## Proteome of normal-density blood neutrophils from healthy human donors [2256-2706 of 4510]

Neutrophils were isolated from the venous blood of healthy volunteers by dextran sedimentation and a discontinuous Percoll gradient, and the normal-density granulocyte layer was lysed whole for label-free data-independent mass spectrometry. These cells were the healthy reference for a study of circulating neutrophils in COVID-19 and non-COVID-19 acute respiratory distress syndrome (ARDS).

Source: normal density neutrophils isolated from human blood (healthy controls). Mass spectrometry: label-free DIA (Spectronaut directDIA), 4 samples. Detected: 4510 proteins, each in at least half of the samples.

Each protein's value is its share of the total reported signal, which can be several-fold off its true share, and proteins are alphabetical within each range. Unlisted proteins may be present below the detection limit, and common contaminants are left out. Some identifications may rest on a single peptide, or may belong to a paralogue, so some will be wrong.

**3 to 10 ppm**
AAK1
ABCA13
ABHD5
ABRAXAS2
ACAD8
ACAD9
ACOT13
ACSS2
AGK
AIMP2
AKR1C1
AKT1
ALDH3A2
ALG5
ANKS1A
AOC1
APIP
ARAP3
ARFGAP2
ARFGEF2
ARFIP1
ARHGAP17
ARL1
ARL11
ARMC8
ARPC5L
ARPP19
ARRDC1
ASPM
ATM
ATOX1
ATP5F1D
ATP5IF1
ATP5MK
ATP8B4
AVL9
AZGP1
B3GNT8
BABAM2
BLOC1S2
BOLA2
BORCS5
BRCC3
C11orf68
CARD16
CBX5
CCS
CD37
CD48
CD82
CDC42SE2
CEACAM3
CEBPE
CGGBP1
CHCHD2
CHCHD3
CHID1
CHKB
CHMP1A
CHMP4A
CHUK
CLIC4
CMTM6
CMTM7
CNBP
COMMD2
COMMD3
COPS7B
COX5A
COX6B1
CPSF1
CPSF3
CRACR2A
CRYL1
CSGALNACT2
CSNK1A1
CST7
CSTF2T
CSTF3
CTCF
CTDSP1
CTNNBL1
CTPS2
CUTC
CWF19L1
CXorf38
CYB5R4
CYTH4
DAD1
DARS2
DCK
DDAH2
DDX23
DENND10
DENND4B
DHRS7B
DIP2A
DIPK2A
DNAJC7
DNPH1
DTX3L
DUSP23
DUSP3
DYNLT1
EDC4
EEF1E1
EEFSEC
EHHADH
EIF1
EIF2A
EIF3K
ELAC2
ELMOD2
ELOVL1
EMC1
EML3
ENTPD1
EPPK1
ERBIN
ERN1
EXOC1
EXOC8
FAAH
FAF1
FAM162A
FCGRT
FGFR1OP2
FHL3
FIS1
FNDC3B
FNTB
FPGT
FUCA2
FXR2
G3BP1
GALM
GALNT1
GALNT2
GALT
GAR1
GATAD2A
GATD1
GBP1
GCDH
GCHFR
GDAP2
GGA3
GGPS1
GGT1
GLIPR1
GMPS
GNL1
GORASP2
GPAA1
GPSM3
GSK3A
HACD3
HACD4
HDAC2
HDDC2
HGSNAT
HMGCL
HMGN4
HPCAL1
HSPA2
HTT
HYCC2
IDH3A
IFITM1
IGBP1
IGHG2
IGSF6
IL17RA
IL1RN
ILKAP
INHBA
IPO9
ISG20
ITCH
ITGB1
ITM2B
ITPK1
IVNS1ABP
KIAA0513
KIF13A
KLC4
KPNA1
LACTB
LCLAT1
LEMD3
LIG3
LIMK2
LIPE
LPCAT3
LRBA
LRRC40
LRRFIP2
LSM3
MAPRE2
MARCKSL1
MAST3
MAX
MBD2
MCMBP
METTL9
MGAM2
MIA3
MICU1
MOB2
MOB4
MPI
MPP1
MRI1
MSRB1
MTARC1
MYG1
MZB1
NAA15
NAPG
NAXE
NCAPD2
NDUFA10
NDUFA8
NDUFB10
NDUFB4
NDUFB9
NDUFS2
NDUFS5
NFYC
NHLRC3
NHP2
NIPBL
NME2P1
NMNAT1
NRAS
NRF1
NSUN2
NT5C3A
NUBP2
NUDCD2
NUDT16
NUP133
NUP62
NUP85
NUP88
OAS1
OGFRL1
OPLAH
ORM2
OSBPL11
OSBPL1A
OSGEP
OSTC
OTULIN
OXR1
P2RX1
P2RY13
PAIP1
PARP12
PARP9
PATL1
PCTP
PDCD5
PDP1
PDZD8
PEPD
PFKFB4
PGM2L1
PHGDH
PI4KA
PIK3CG
PIK3R4
PILRA
PIN1
PIP4P1
PITPNM1
PLCL2
PLEKHA2
PMM2
POFUT1
POGLUT3
PPIH
PPIL3
PPM1G
PPP1R2
PPP1R21
PPP2CA
PPP2R2D
PPP6R3
PPT1
PRDX4
PRKCA
PRKD2
PRPF31
PRPF4
PSMB5
PSME3
PTAFR
PTDSS1
PTEN
PTGR1
PXK
PZP
Q6ZSR9, Uncharacterized protein FLJ45252
RAB9A
RABIF
RALA
RALGAPB
RANBP3
RAP1GDS1
RBM10
RBM3
RBM4
RBX1
RECQL
RENBP
REPS2
RFT1
RHOF
RHOT1
RNASEH2A
RNASEH2C
RNF31
ROCK2
RPA3
RPS27L
RSAD2
RTF1
SAMD9L
SAMM50
SAR1B
SART1
SCAMP1
SCAMP3
SCRN1
SCYL2
SEC24B
SEC24D
SEC62
SEH1L
SELENOF
SERPINB9
SF3B4
SF3B6
SHMT2
SHOC2
SIN3A
SKIC3
SKIC8
SLC12A6
SLC17A5
SLC25A1
SLC25A12
SLC27A3
SLC39A11
SLPI
SMAD2
SMDT1
SMIM24
SNRNP40
SNRPB2
SNRPC
SNX17
SNX20
SOS2
SP100
SP110
SPART
SPNS1
SPPL2A
SPTLC1
SPTLC2
SRP54
STAM
STAM2
STK17B
STK38L
STOML2
STX5
STX8
SUPT6H
SYNE3
SYNGR1
SYNJ1
TACC3
TBC1D1
TBC1D9B
TBCC
TBL1XR1
TCEA1
TESC
TFEB
THUMPD1
TLE3
TM6SF1
TMBIM1
TMC6
TMC8
TMCC3
TMED8
TMEM120A
TMEM167A
TMSB10
TNFAIP6
TOMM70
TOR1B
TP53I3
TPMT
TRAF3IP3
TRAPPC1
TRAPPC11
TRAPPC8
TRAPPC9
TRPV2
TTC1
TTLL4
TYROBP
UBAP1
UBAP2L
UBE2L5
UBE3C
UBE4A
UBL5
UBTF
UBXN7
UEVLD
UFM1
UQCR10
UQCRQ
USP3
USP47
VAPB
VBP1
VPS13C
VPS26C
VPS33B
VPS37B
VPS41
VPS4A
VPS51
WDFY3
WDR26
WDR5
WNK1
XRCC1
XRN1
YY1
ZFYVE16
ZNF185
ZNF22
ZNRF2